OS9 OS9 endoplasmic reticulum lectin in Chlorocebus sabaeus

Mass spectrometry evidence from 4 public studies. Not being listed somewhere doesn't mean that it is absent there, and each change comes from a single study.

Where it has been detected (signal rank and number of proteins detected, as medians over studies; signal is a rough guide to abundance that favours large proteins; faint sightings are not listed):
• Vero E6 cells | #1800 of 5100 (2 studies, 1500 to 2100)
• COS-7 cells | #2700 of 7900 (1 study)
• Vero E6 cells (Chlorocebus sabaeus with Severe acute respiratory syndrome coronavirus 2) | #2400 of 4400 (3 studies, 1800 to 3200)

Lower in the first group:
• Vero E6 African green monkey kidney cells; SARS-CoV-2 infection (24 h) vs mock: 1.6x (n=3)